**ACSS1 Acetyl-coenzyme A synthetase, Bos taurus**

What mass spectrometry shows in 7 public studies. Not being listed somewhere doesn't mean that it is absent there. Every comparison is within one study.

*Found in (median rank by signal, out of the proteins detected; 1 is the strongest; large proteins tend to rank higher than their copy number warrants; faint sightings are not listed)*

• kidney: #290 of 5200 (1 study)
• sperm: #230 of 1700 (3 studies, 210 to 920)
• blastocyst: #1500 of 2300 (1 study)

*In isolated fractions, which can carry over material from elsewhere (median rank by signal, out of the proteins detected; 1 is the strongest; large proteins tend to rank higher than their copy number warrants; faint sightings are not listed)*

• heart, mitochondria: #130 of 3500 (1 study)

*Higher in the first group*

• high plane of nutrition vs moderate plane of nutrition, in anterior pituitary gland of 21-week-old Angus heifer calves: 1.8× (n=12)